## C55A6.6, DeHydrogenases, Short chain, Caenorhabditis elegans

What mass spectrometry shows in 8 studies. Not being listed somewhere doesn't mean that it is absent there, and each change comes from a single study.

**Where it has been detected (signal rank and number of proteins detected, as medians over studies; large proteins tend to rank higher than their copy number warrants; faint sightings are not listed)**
dauer larva: #1400 of 3100 (1 study)
whole organism: #2000 of 4100 (2 studies, 1600 to 2400)
whole body: #2300 of 5100 (2 studies, 1700 to 2800)
young adult: #3100 of 4900 (1 study)
whole animal: #4100 of 6000 (1 study)

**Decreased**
L3 larvae (exiting dauer) vs dauer larvae [whole daf-2(e1370) mutant Caenorhabditis elegans larvae]: 11-fold (n=3)

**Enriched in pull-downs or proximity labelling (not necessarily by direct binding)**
Sip1 pull-down vs pre-immune serum control, at 37 °C [antiserum co-immunoprecipitations from lysate of mixed-stage Caenorhabditis elegans worms]: 2.8-fold (n=3)
Hsp16.2 pull-down vs pre-immune serum control, at 37 °C [antiserum co-immunoprecipitations from lysate of mixed-stage Caenorhabditis elegans worms]: 3.6-fold (n=3)